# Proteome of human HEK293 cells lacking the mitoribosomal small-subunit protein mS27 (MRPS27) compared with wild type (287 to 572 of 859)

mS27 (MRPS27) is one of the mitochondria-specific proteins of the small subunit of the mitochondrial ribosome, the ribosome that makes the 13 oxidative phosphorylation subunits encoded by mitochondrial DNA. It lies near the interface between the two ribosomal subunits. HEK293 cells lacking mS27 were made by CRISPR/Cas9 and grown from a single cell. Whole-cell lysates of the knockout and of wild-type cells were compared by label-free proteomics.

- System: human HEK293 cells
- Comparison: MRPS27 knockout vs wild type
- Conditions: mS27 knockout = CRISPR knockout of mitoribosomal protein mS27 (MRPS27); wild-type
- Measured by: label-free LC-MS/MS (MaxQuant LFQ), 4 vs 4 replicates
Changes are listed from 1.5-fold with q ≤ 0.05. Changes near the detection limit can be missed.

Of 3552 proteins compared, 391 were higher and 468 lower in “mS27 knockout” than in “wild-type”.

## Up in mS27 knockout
- NES – Nestin [P48681]: 2.2×, 3/3 agree
- GPX1 – Glutathione peroxidase 1 [P07203]: 2.2×, 3/3 agree
- HINT2 – Adenosine 5'-monophosphoramidase HINT2 [Q9BX68]: 2.2×, 3/3 agree
- PSPH – Phosphoserine phosphatase [P78330]: 2.2×, 3/3 agree
- CD59 – CD59 glycoprotein [P13987]: 2.2×, 4/4 agree
- NUP210 – Nuclear pore membrane glycoprotein 210 [Q8TEM1]: 2.2×, 4/4 agree
- HP1BP3 – Heterochromatin protein 1-binding protein 3 [Q5SSJ5]: 2.2×, 4/4 agree
- GLB1 – Beta-galactosidase [P16278]: 2.2×, 3/3 agree
- SGPL1 – Sphingosine-1-phosphate lyase 1 [O95470]: 2.1×, 3/3 agree
- COQ8A – Atypical kinase COQ8A, mitochondrial [Q8NI60]: 2.1×, 4/4 agree
- THYN1 – Thymocyte nuclear protein 1 [Q9P016]: 2.1×, 3/3 agree
- PEX11B – Peroxisomal membrane protein 11B [O96011]: 2.1×, 4/4 agree
- MYO1C – Unconventional myosin-Ic [O00159]: 2.1×, 3/3 agree
- SRSF12 – Serine/arginine-rich splicing factor 12 [Q8WXF0]: 2.1×, 3/3 agree
- PRXL2A – Peroxiredoxin-like 2A [Q9BRX8]: 2.1×, 4/4 agree
- NUCB2 – Nucleobindin-2 [P80303]: 2.1×, 3/3 agree
- ACTC1/ACTA1/ACTG2/… – Actin, alpha cardiac muscle 1 [P68032]: 2.1×, 4/4 agree
- ATRX – Transcriptional regulator ATRX [P46100]: 2.1×, 3/3 agree
- MYEF2 – Myelin expression factor 2 [Q9P2K5]: 2.1×, 4/4 agree
- CUTC – Copper homeostasis protein cutC homolog [Q9NTM9]: 2.1×, 3/3 agree
- HEXA – Beta-hexosaminidase subunit alpha [P06865]: 2.1×, 3/3 agree
- ARL6IP5 – PRA1 family protein 3 [O75915]: 2.1×, 3/3 agree
- ATP2B1 – Plasma membrane calcium-transporting ATPase 1 [P20020]: 2.1×, 4/4 agree
- ANXA11 – Annexin A11 [P50995]: 2.1×, 4/4 agree
- SYNE2 – Nesprin-2 [Q8WXH0]: 2.1×, 3/3 agree
- ABCC1 – Multidrug resistance-associated protein 1 [P33527]: 2.1×, 3/3 agree
- ERLIN2 – Erlin-2 [O94905]: 2.1×, 4/4 agree
- MICALL1 – MICAL-like protein 1 [Q8N3F8]: 2.1×, 4/4 agree
- SHMT2 – Serine hydroxymethyltransferase, mitochondrial [P34897]: 2×, 4/4 agree
- NEDD1 – Protein NEDD1 [Q8NHV4]: 2×, 3/3 agree
- PLXNB2 – Plexin-B2 [O15031]: 2×, 4/4 agree
- HEXB – Beta-hexosaminidase subunit beta [P07686]: 2×, 4/4 agree
- P4HA2 – Prolyl 4-hydroxylase subunit alpha-2 [O15460]: 2×, 3/3 agree
- STOM – Stomatin [P27105]: 2×, 3/3 agree
- SUN1 – SUN domain-containing protein 1 [O94901]: 2×, 3/3 agree
- SELENOF – Selenoprotein F [O60613]: 2×, 3/3 agree
- EPB41L3 – Band 4.1-like protein 3 [Q9Y2J2]: 2×, 4/4 agree
- PCYOX1 – Prenylcysteine oxidase 1 [Q9UHG3]: 2×, 3/3 agree
- SPR – Sepiapterin reductase [P35270]: 2×, 3/3 agree
- RADX – RPA-related protein RADX [Q6NSI4]: 2×, 4/4 agree
- HDDC3 – Guanosine-3',5'-bis(diphosphate) 3'-pyrophosphohydrolase MESH1 [Q8N4P3]: 2×, 3/3 agree
- HNRNPUL1 – Heterogeneous nuclear ribonucleoprotein U-like protein 1 [Q9BUJ2]: 2×, 4/4 agree
- NOP10 – H/ACA ribonucleoprotein complex subunit 3 [Q9NPE3]: 2×, 4/4 agree
- PHGDH – D-3-phosphoglycerate dehydrogenase [O43175]: 2×, 4/4 agree
- PLOD2 – Procollagen-lysine,2-oxoglutarate 5-dioxygenase 2 [O00469]: 2×, 4/4 agree
- FLOT1 – Flotillin-1 [O75955]: 2×, 4/4 agree
- CORO1B – Coronin-1B [Q9BR76]: 2×, 4/4 agree
- SUCLG2 – Succinate--CoA ligase [GDP-forming] subunit beta, mitochondrial [Q96I99]: 2×, 4/4 agree
- ADD1 – Alpha-adducin [P35611]: 2×, 4/4 agree
- FAM169A – Soluble lamin-associated protein of 75 kDa [Q9Y6X4]: 2×, 3/3 agree
- DNAJC19 – Mitochondrial import inner membrane translocase subunit TIM14 [Q96DA6]: 2×, 4/4 agree
- ACOT13 – Acyl-coenzyme A thioesterase 13 [Q9NPJ3]: 2×, 3/3 agree
- STIM1 – Stromal interaction molecule 1 [Q13586]: 2×, 3/3 agree
- THEM6 – Protein THEM6 [Q8WUY1]: 2×, 3/3 agree
- SLC7A5 – Large neutral amino acids transporter small subunit 1 [Q01650]: 1.9×, 4/4 agree
- ANXA2/ANXA2P2 – Annexin A2 [P07355]: 1.9×, 4/4 agree
- FMR1 – Fragile X messenger ribonucleoprotein 1 [Q06787]: 1.9×, 4/4 agree
- PDK3 – [Pyruvate dehydrogenase (acetyl-transferring)] kinase isozyme 3, mitochondrial [Q15120]: 1.9×, 3/3 agree
- CBX5 – Chromobox protein homolog 5 [P45973]: 1.9×, 4/4 agree
- FLOT2 – Flotillin-2 [Q14254]: 1.9×, 3/3 agree
- HSD17B11 – Estradiol 17-beta-dehydrogenase 11 [Q8NBQ5]: 1.9×, 3/3 agree
- HNRNPUL2 – Heterogeneous nuclear ribonucleoprotein U-like protein 2 [Q1KMD3]: 1.9×, 4/4 agree
- MTHFD2 – Bifunctional methylenetetrahydrofolate dehydrogenase/cyclohydrolase, mitochondrial [P13995]: 1.9×, 4/4 agree
- HDGFL3 – Hepatoma-derived growth factor-related protein 3 [Q9Y3E1]: 1.9×, 3/3 agree
- DHRS7B – Dehydrogenase/reductase SDR family member 7B [Q6IAN0]: 1.9×, 3/3 agree
- GLUD1/GLUD2 – Glutamate dehydrogenase 1, mitochondrial [P00367]: 1.9×, 4/4 agree
- PSAT1 – Phosphoserine aminotransferase [Q9Y617]: 1.9×, 4/4 agree
- LPCAT2 – Lysophosphatidylcholine acyltransferase 2 [Q7L5N7]: 1.9×, 3/3 agree
- BABAM1 – BRISC and BRCA1-A complex member 1 [Q9NWV8]: 1.9×, 4/4 agree
- SLC44A1 – Choline transporter-like protein 1 [Q8WWI5]: 1.9×, 3/3 agree
- HK1 – Hexokinase-1 [P19367]: 1.9×, 4/4 agree
- SNAPIN – SNARE-associated protein Snapin [O95295]: 1.9×, 2/2 agree
- IKBIP – Inhibitor of nuclear factor kappa-B kinase-interacting protein [Q70UQ0]: 1.9×, 3/3 agree
- ENPP1 – Ectonucleotide pyrophosphatase/phosphodiesterase family member 1 [P22413]: 1.9×, 3/3 agree
- SLC7A1 – High affinity cationic amino acid transporter 1 [P30825]: 1.9×, 3/3 agree
- CTSB – Cathepsin B [P07858]: 1.9×, 3/3 agree
- DHTKD1 – 2-oxoadipate dehydrogenase complex component E1 [Q96HY7]: 1.9×, 3/3 agree
- GM2A – Ganglioside GM2 activator [P17900]: 1.9×, 2/2 agree
- HOOK3 – Protein Hook homolog 3 [Q86VS8]: 1.9×, 4/4 agree
- GATD3 – Glutamine amidotransferase-like class 1 domain-containing protein 3, mitochondrial [P0DPI2]: 1.9×, 4/4 agree
- BASP1 – Brain acid soluble protein 1 [P80723]: 1.9×, 3/3 agree
- OAT – Ornithine aminotransferase, mitochondrial [P04181]: 1.8×, 4/4 agree
- PHF6 – PHD finger protein 6 [Q8IWS0]: 1.8×, 4/4 agree
- EPHX1 – Epoxide hydrolase 1 [P07099]: 1.8×, 3/3 agree
- CPVL – Probable serine carboxypeptidase CPVL [Q9H3G5]: 1.8×, 3/3 agree
- ABHD12 – Lysophosphatidylserine lipase ABHD12 [Q8N2K0]: 1.8×, 3/3 agree
- FARP1 – FERM, ARHGEF and pleckstrin domain-containing protein 1 [Q9Y4F1]: 1.8×, 3/3 agree
- SEPTIN6 – Septin-6 [Q14141]: 1.8×, 4/4 agree
- SEPHS1 – Selenide, water dikinase 1 [P49903]: 1.8×, 4/4 agree
- GPD2 – Glycerol-3-phosphate dehydrogenase, mitochondrial [P43304]: 1.8×, 3/3 agree
- PTK7 – Inactive tyrosine-protein kinase 7 [Q13308]: 1.8×, 4/4 agree
- AK3 – GTP:AMP phosphotransferase AK3, mitochondrial [Q9UIJ7]: 1.8×, 4/4 agree
- SLC25A5 – ADP/ATP translocase 2 [P05141]: 1.8×, 4/4 agree
- MANF – Mesencephalic astrocyte-derived neurotrophic factor [P55145]: 1.8×, 3/3 agree
- NIPSNAP1 – Protein NipSnap homolog 1 [Q9BPW8]: 1.8×, 4/4 agree
- SNRPE – Small nuclear ribonucleoprotein E [P62304]: 1.8×, 3/3 agree
- C8orf82 – UPF0598 protein C8orf82 [Q6P1X6]: 1.8×, 3/3 agree
- PEX14 – Peroxisomal membrane protein PEX14 [O75381]: 1.8×, 3/3 agree
- CHTOP – Chromatin target of PRMT1 protein [Q9Y3Y2]: 1.8×, 4/4 agree
- TMED4 – Transmembrane emp24 domain-containing protein 4 [Q7Z7H5]: 1.8×, 3/3 agree
- FLAD1 – FAD synthase [Q8NFF5]: 1.8×, 2/2 agree
- CTBP2 – C-terminal-binding protein 2 [P56545]: 1.8×, 4/4 agree
- SPIN1 – Spindlin-1 [Q9Y657]: 1.8×, 3/3 agree
- SEPTIN8 – Septin-8 [Q92599]: 1.8×, 4/4 agree
- RAP2C – Ras-related protein Rap-2c [Q9Y3L5]: 1.8×, 3/3 agree
- UPP1 – Uridine phosphorylase 1 [Q16831]: 1.8×, 3/3 agree
- L3HYPDH – Trans-3-hydroxy-L-proline dehydratase [Q96EM0]: 1.8×, 4/4 agree
- SDHA – Succinate dehydrogenase [ubiquinone] flavoprotein subunit, mitochondrial [P31040]: 1.8×, 4/4 agree
- STX7 – Syntaxin-7 [O15400]: 1.8×, 4/4 agree
- SPTBN2 – Spectrin beta chain, non-erythrocytic 2 [O15020]: 1.8×, 3/3 agree
- GNAI2 – Guanine nucleotide-binding protein G(i) subunit alpha-2 [P04899]: 1.8×, 4/4 agree
- ZC3HC1 – Zinc finger C3HC-type protein 1 [Q86WB0]: 1.8×, 4/4 agree
- ZNF512 – Zinc finger protein 512 [Q96ME7]: 1.8×, 4/4 agree
- CDK5RAP3 – CDK5 regulatory subunit-associated protein 3 [Q96JB5]: 1.8×, 3/3 agree
- TST – Thiosulfate sulfurtransferase [Q16762]: 1.8×, 3/3 agree
- GRPEL2 – GrpE protein homolog 2, mitochondrial [Q8TAA5]: 1.8×, 3/3 agree
- VASP – Vasodilator-stimulated phosphoprotein [P50552]: 1.8×, 4/4 agree
- TPM1 – Tropomyosin alpha-1 chain [P09493]: 1.8×, 4/4 agree
- NRAS – GTPase NRas [P01111]: 1.8×, 4/4 agree
- DKC1 – H/ACA ribonucleoprotein complex subunit DKC1 [O60832]: 1.8×, 4/4 agree
- MTCH1 – Mitochondrial carrier homolog 1 [Q9NZJ7]: 1.8×, 3/3 agree
- RGS10 – Regulator of G-protein signaling 10 [O43665]: 1.8×, 3/3 agree
- SNTB1 – Beta-1-syntrophin [Q13884]: 1.8×, 3/3 agree
- CYB5B – Cytochrome b5 type B [O43169]: 1.8×, 3/3 agree
- GNAQ – Guanine nucleotide-binding protein G(q) subunit alpha [P50148]: 1.8×, 3/3 agree
- PAPSS2 – Bifunctional 3'-phosphoadenosine 5'-phosphosulfate synthase 2 [O95340]: 1.8×, 3/3 agree
- PON2 – Serum paraoxonase/arylesterase 2 [Q15165]: 1.8×, 3/3 agree
- TIMM17B – Mitochondrial import inner membrane translocase subunit Tim17-B [O60830]: 1.8×, 3/3 agree
- WDR18 – WD repeat-containing protein 18 [Q9BV38]: 1.8×, 4/4 agree
- PALS2 – Protein PALS2 [Q9NZW5]: 1.8×, 3/3 agree
- AGPAT2 – 1-acyl-sn-glycerol-3-phosphate acyltransferase beta [O15120]: 1.7×, 3/3 agree
- HTRA2 – Serine protease HTRA2, mitochondrial [O43464]: 1.7×, 3/3 agree
- TMA7 – Translation machinery-associated protein 7 [Q9Y2S6]: 1.7×, 4/4 agree
- CYB5R1 – NADH-cytochrome b5 reductase 1 [Q9UHQ9]: 1.7×, 4/4 agree
- DHRS7 – Dehydrogenase/reductase SDR family member 7 [Q9Y394]: 1.7×, 3/3 agree
- MLEC – Malectin [Q14165]: 1.7×, 4/4 agree
- H2AC6 – Histone H2A type 1-C [Q93077]: 1.7×, 4/4 agree
- TMEM205 – Transmembrane protein 205 [Q6UW68]: 1.7×, 3/3 agree
- PTPMT1 – Phosphatidylglycerophosphatase and protein-tyrosine phosphatase 1 [Q8WUK0]: 1.7×, 3/3 agree
- CASK – Peripheral plasma membrane protein CASK [O14936]: 1.7×, 3/3 agree
- ITGAV – Integrin alpha-V [P06756]: 1.7×, 3/3 agree
- CALD1 – Caldesmon [Q05682]: 1.7×, 4/4 agree
- DECR1 – 2,4-dienoyl-CoA reductase [(3E)-enoyl-CoA-producing], mitochondrial [Q16698]: 1.7×, 4/4 agree

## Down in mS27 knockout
- NDUFAF4 – NADH dehydrogenase [ubiquinone] 1 alpha subcomplex assembly factor 4 [Q9P032]: 2.3×, 3/3 agree
- EPPK1 – Epiplakin [P58107]: 2.3×, 4/4 agree
- UBE2D3 – Ubiquitin-conjugating enzyme E2 D3 [P61077]: 2.2×, 3/3 agree
- CSNK1E – Casein kinase I isoform epsilon [P49674]: 2.2×, 3/3 agree
- AFG2A – ATPase family gene 2 protein homolog A [Q8NB90]: 2.2×, 3/3 agree
- NPEPPS – Puromycin-sensitive aminopeptidase [P55786]: 2.2×, 4/4 agree
- ACLY – ATP-citrate synthase [P53396]: 2.2×, 4/4 agree
- SMG5 – Nonsense-mediated mRNA decay factor SMG5 [Q9UPR3]: 2.2×, 2/2 agree
- UBE2E1 – Ubiquitin-conjugating enzyme E2 E1 [P51965]: 2.2×, 3/3 agree
- AASDHPPT – L-aminoadipate-semialdehyde dehydrogenase-phosphopantetheinyl transferase [Q9NRN7]: 2.2×, 4/4 agree
- MRPS35 – Small ribosomal subunit protein mS35 [P82673]: 2.2×, 3/3 agree
- OGFOD1 – Prolyl 3-hydroxylase OGFOD1 [Q8N543]: 2.2×, 3/3 agree
- NDUFA8 – NADH dehydrogenase [ubiquinone] 1 alpha subcomplex subunit 8 [P51970]: 2.2×, 3/3 agree
- RRM1 – Ribonucleoside-diphosphate reductase large subunit [P23921]: 2.2×, 4/4 agree
- SCO2 – Protein SCO2 homolog, mitochondrial [O43819]: 2.2×, 4/4 agree
- NAA25 – N-alpha-acetyltransferase 25, NatB auxiliary subunit [Q14CX7]: 2.2×, 4/4 agree
- ECPAS – Proteasome adapter and scaffold protein ECM29 [Q5VYK3]: 2.2×, 4/4 agree
- ATOX1 – Copper transport protein ATOX1 [O00244]: 2.2×, 3/3 agree
- DDX47 – Probable ATP-dependent RNA helicase DDX47 [Q9H0S4]: 2.2×, 4/4 agree
- ANAPC7 – Anaphase-promoting complex subunit 7 [Q9UJX3]: 2.1×, 3/3 agree
- IRF2BP2 – Interferon regulatory factor 2-binding protein 2 [Q7Z5L9]: 2.1×, 4/4 agree
- HEXIM1 – Protein HEXIM1 [O94992]: 2.1×, 2/2 agree
- AUP1 – Lipid droplet-regulating VLDL assembly factor AUP1 [Q9Y679]: 2.1×, 3/3 agree
- TRAFD1 – TRAF-type zinc finger domain-containing protein 1 [O14545]: 2.1×, 3/3 agree
- UBA5 – Ubiquitin-like modifier-activating enzyme 5 [Q9GZZ9]: 2.1×, 2/2 agree
- NMD3 – 60S ribosomal export protein NMD3 [Q96D46]: 2.1×, 3/3 agree
- STAT3 – Signal transducer and activator of transcription 3 [P40763]: 2.1×, 2/2 agree
- RIOK2 – Serine/threonine-protein kinase RIO2 [Q9BVS4]: 2.1×, 2/2 agree
- PTCD3 – Small ribosomal subunit protein mS39 [Q96EY7]: 2.1×, 3/3 agree
- CTPS1 – CTP synthase 1 [P17812]: 2.1×, 4/4 agree
- MRRF – Ribosome-recycling factor, mitochondrial [Q96E11]: 2.1×, 3/3 agree
- TYMS – Thymidylate synthase [P04818]: 2.1×, 3/3 agree
- CAP1 – Adenylyl cyclase-associated protein 1 [Q01518]: 2.1×, 4/4 agree
- RNF138 – E3 ubiquitin-protein ligase RNF138 [Q8WVD3]: 2.1×, 2/2 agree
- TACC3 – Transforming acidic coiled-coil-containing protein 3 [Q9Y6A5]: 2.1×, 3/3 agree
- PSME3 – Proteasome activator complex subunit 3 [P61289]: 2.1×, 4/4 agree
- GRWD1 – Glutamate-rich WD repeat-containing protein 1 [Q9BQ67]: 2×, 3/3 agree
- ADSS2 – Adenylosuccinate synthetase isozyme 2 [P30520]: 2×, 4/4 agree
- NME2/NME2P1 – Nucleoside diphosphate kinase B [P22392]: 2×, 4/4 agree
- CASP3 – Caspase-3 [P42574]: 2×, 4/4 agree
- UBAP2L – Ubiquitin-associated protein 2-like [Q14157]: 2×, 4/4 agree
- HGH1 – Protein HGH1 homolog [Q9BTY7]: 2×, 4/4 agree
- ELP1 – Elongator complex protein 1 [O95163]: 2×, 3/3 agree
- LAMC1 – Laminin subunit gamma-1 [P11047]: 2×, 3/3 agree
- DOHH – Deoxyhypusine hydroxylase [Q9BU89]: 2×, 3/3 agree
- YTHDF2 – YTH domain-containing family protein 2 [Q9Y5A9]: 2×, 3/3 agree
- YBX1 – Y-box-binding protein 1 [P67809]: 2×, 4/4 agree
- RACK1 – Small ribosomal subunit protein RACK1 [P63244]: 2×, 4/4 agree
- HSPH1 – Heat shock protein 105 kDa [Q92598]: 2×, 4/4 agree
- MRPS2 – Small ribosomal subunit protein uS2m [Q9Y399]: 2×, 3/3 agree
- RPIA – Ribose-5-phosphate isomerase [P49247]: 2×, 3/3 agree
- TACO1 – Translational activator of cytochrome c oxidase 1 [Q9BSH4]: 2×, 3/3 agree
- EEF2 – Elongation factor 2 [P13639]: 2×, 4/4 agree
- UFC1 – Ubiquitin-fold modifier-conjugating enzyme 1 [Q9Y3C8]: 2×, 3/3 agree
- PPAT – Amidophosphoribosyltransferase [Q06203]: 2×, 4/4 agree
- CACYBP – Calcyclin-binding protein [Q9HB71]: 2×, 4/4 agree
- EIF4G1 – Eukaryotic translation initiation factor 4 gamma 1 [Q04637]: 2×, 4/4 agree
- ELAC2 – Zinc phosphodiesterase ELAC protein 2 [Q9BQ52]: 2×, 3/3 agree
- HLA-C – HLA class I histocompatibility antigen, C alpha chain [P10321]: 2×, 3/3 agree
- PREPL – Prolyl endopeptidase-like [Q4J6C6]: 2×, 3/3 agree
- ACACA – Acetyl-CoA carboxylase 1 [Q13085]: 2×, 3/3 agree
- SLC25A4 – ADP/ATP translocase 1 [P12235]: 2×, 3/3 agree
- DCXR – L-xylulose reductase [Q7Z4W1]: 2×, 4/4 agree
- SYAP1 – Synapse-associated protein 1 [Q96A49]: 2×, 3/3 agree
- PDCL3 – Phosducin-like protein 3 [Q9H2J4]: 2×, 3/3 agree
- FSCN1 – Fascin [Q16658]: 2×, 4/4 agree
- PPIL1 – Peptidyl-prolyl cis-trans isomerase-like 1 [Q9Y3C6]: 1.9×, 4/4 agree
- STAU1 – Double-stranded RNA-binding protein Staufen homolog 1 [O95793]: 1.9×, 4/4 agree
- PPP2R5E – Serine/threonine-protein phosphatase 2A 56 kDa regulatory subunit epsilon isoform [Q16537]: 1.9×, 3/3 agree
- UBA6 – Ubiquitin-like modifier-activating enzyme 6 [A0AVT1]: 1.9×, 3/3 agree
- COPS7A – COP9 signalosome complex subunit 7a [Q9UBW8]: 1.9×, 3/3 agree
- CDC34 – Ubiquitin-conjugating enzyme E2 R1 [P49427]: 1.9×, 2/2 agree
- PPIE – Peptidyl-prolyl cis-trans isomerase E [Q9UNP9]: 1.9×, 3/3 agree
- MOCS2 – Molybdopterin synthase sulfur carrier subunit [O96033]: 1.9×, 2/2 agree
- VPS4B – Vacuolar protein sorting-associated protein 4B [O75351]: 1.9×, 3/3 agree
- ADSL – Adenylosuccinate lyase [P30566]: 1.9×, 4/4 agree
- TTC38 – Tetratricopeptide repeat protein 38 [Q5R3I4]: 1.9×, 2/2 agree
- NME1 – Nucleoside diphosphate kinase A [P15531]: 1.9×, 4/4 agree
- SEC24B – Protein transport protein Sec24B [O95487]: 1.9×, 3/3 agree
- CNN3 – Calponin-3 [Q15417]: 1.9×, 4/4 agree
- NDUFV2 – NADH dehydrogenase [ubiquinone] flavoprotein 2, mitochondrial [P19404]: 1.9×, 3/3 agree
- TRAPPC5 – Trafficking protein particle complex subunit 5 [Q8IUR0]: 1.9×, 3/3 agree
- PAIP2 – Polyadenylate-binding protein-interacting protein 2 [Q9BPZ3]: 1.9×, 2/2 agree
- DDX5 – Probable ATP-dependent RNA helicase DDX5 [P17844]: 1.9×, 4/4 agree
- MRPL19 – Large ribosomal subunit protein bL19m [P49406]: 1.9×, 3/3 agree
- UNG – Uracil-DNA glycosylase [P13051]: 1.9×, 2/2 agree
- IFT27 – Intraflagellar transport protein 27 homolog [Q9BW83]: 1.9×, 3/3 agree
- OCIAD2 – OCIA domain-containing protein 2 [Q56VL3]: 1.9×, 3/3 agree
- DNAAF5 – Dynein axonemal assembly factor 5 [Q86Y56]: 1.9×, 4/4 agree
- SMAD4 – Mothers against decapentaplegic homolog 4 [Q13485]: 1.9×, 3/3 agree
- NKIRAS2 – NF-kappa-B inhibitor-interacting Ras-like protein 2 [Q9NYR9]: 1.9×, 2/2 agree
- NUDT9 – ADP-ribose pyrophosphatase, mitochondrial [Q9BW91]: 1.9×, 3/3 agree
- ZC3H15 – Zinc finger CCCH domain-containing protein 15 [Q8WU90]: 1.9×, 4/4 agree
- LYPLA2 – Acyl-protein thioesterase 2 [O95372]: 1.9×, 3/3 agree
- HELLS – Lymphoid-specific helicase [Q9NRZ9]: 1.9×, 3/3 agree
- SEC23B – Protein transport protein Sec23B [Q15437]: 1.8×, 3/3 agree
- SUGT1 – Protein SGT1 homolog [Q9Y2Z0]: 1.8×, 3/3 agree
- DLGAP5 – Disks large-associated protein 5 [Q15398]: 1.8×, 3/3 agree
- RANGAP1 – Ran GTPase-activating protein 1 [P46060]: 1.8×, 4/4 agree
- SDAD1 – Protein SDA1 homolog [Q9NVU7]: 1.8×, 3/3 agree
- PRRC2B – Protein PRRC2B [Q5JSZ5]: 1.8×, 3/3 agree
- MED4 – Mediator of RNA polymerase II transcription subunit 4 [Q9NPJ6]: 1.8×, 3/3 agree
- IMPDH1 – Inosine-5'-monophosphate dehydrogenase 1 [P20839]: 1.8×, 3/3 agree
- CCT2 – T-complex protein 1 subunit beta [P78371]: 1.8×, 4/4 agree
- CKS1B – Cyclin-dependent kinases regulatory subunit 1 [P61024]: 1.8×, 2/2 agree
- CDC27 – Cell division cycle protein 27 homolog [P30260]: 1.8×, 3/3 agree
- GAPDH – Glyceraldehyde-3-phosphate dehydrogenase [P04406]: 1.8×, 4/4 agree
- USP19 – Ubiquitin carboxyl-terminal hydrolase 19 [O94966]: 1.8×, 3/3 agree
- APOO – MICOS complex subunit MIC26 [Q9BUR5]: 1.8×, 3/3 agree
- SQSTM1 – Sequestosome-1 [Q13501]: 1.8×, 3/3 agree
- CPNE3 – Copine-3 [O75131]: 1.8×, 4/4 agree
- CA2 – Carbonic anhydrase 2 [P00918]: 1.8×, 3/3 agree
- TBCE – Tubulin-specific chaperone E [Q15813]: 1.8×, 3/3 agree
- CCT7 – T-complex protein 1 subunit eta [Q99832]: 1.8×, 4/4 agree
- MRPS9 – Small ribosomal subunit protein uS9m [P82933]: 1.8×, 3/3 agree
- CCT5 – T-complex protein 1 subunit epsilon [P48643]: 1.8×, 4/4 agree
- NAA50 – N-alpha-acetyltransferase 50 [Q9GZZ1]: 1.8×, 4/4 agree
- DAP3 – Small ribosomal subunit protein mS29 [P51398]: 1.8×, 3/3 agree
- EIF4G2 – Eukaryotic translation initiation factor 4 gamma 2 [P78344]: 1.8×, 4/4 agree
- PCBP2 – Poly(rC)-binding protein 2 [Q15366]: 1.8×, 4/4 agree
- KIF3A – Kinesin-like protein KIF3A [Q9Y496]: 1.8×, 3/3 agree
- AHSA1 – Activator of 90 kDa heat shock protein ATPase homolog 1 [O95433]: 1.8×, 4/4 agree
- ECSIT – Evolutionarily conserved signaling intermediate in Toll pathway, mitochondrial [Q9BQ95]: 1.8×, 3/3 agree
- UBE2K – Ubiquitin-conjugating enzyme E2 K [P61086]: 1.8×, 3/3 agree
- ETF1 – Eukaryotic peptide chain release factor subunit 1 [P62495]: 1.8×, 3/3 agree
- LRPAP1 – Alpha-2-macroglobulin receptor-associated protein [P30533]: 1.8×, 3/3 agree
- OLA1 – Obg-like ATPase 1 [Q9NTK5]: 1.8×, 4/4 agree
- TMA16 – Translation machinery-associated protein 16 [Q96EY4]: 1.8×, 3/3 agree
- GLRX3 – Glutaredoxin-3 [O76003]: 1.8×, 3/3 agree
- UFD1 – Ubiquitin recognition factor in ER-associated degradation protein 1 [Q92890]: 1.8×, 4/4 agree
- GRB2 – Growth factor receptor-bound protein 2 [P62993]: 1.8×, 4/4 agree
- DNMT1 – DNA (cytosine-5)-methyltransferase 1 [P26358]: 1.8×, 4/4 agree
- ALDOA – Fructose-bisphosphate aldolase A [P04075]: 1.8×, 4/4 agree
- PRMT5 – Protein arginine N-methyltransferase 5 [O14744]: 1.8×, 4/4 agree
- PGAM5 – Serine/threonine-protein phosphatase PGAM5, mitochondrial [Q96HS1]: 1.8×, 4/4 agree
- ZYG11B – Protein zyg-11 homolog B [Q9C0D3]: 1.8×, 3/3 agree
- MRPL9 – Large ribosomal subunit protein bL9m [Q9BYD2]: 1.8×, 3/3 agree
- WDR77 – Methylosome protein WDR77 [Q9BQA1]: 1.7×, 3/3 agree
- CDKAL1 – Threonylcarbamoyladenosine tRNA methylthiotransferase [Q5VV42]: 1.7×, 3/3 agree
- ATP5IF1 – ATPase inhibitor, mitochondrial [Q9UII2]: 1.7×, 3/3 agree
- CIAPIN1 – Anamorsin [Q6FI81]: 1.7×, 3/3 agree
- CYP51A1 – Lanosterol 14-alpha demethylase [Q16850]: 1.7×, 4/4 agree
- POLR1F – DNA-directed RNA polymerase I subunit RPA43 [Q3B726]: 1.7×, 3/3 agree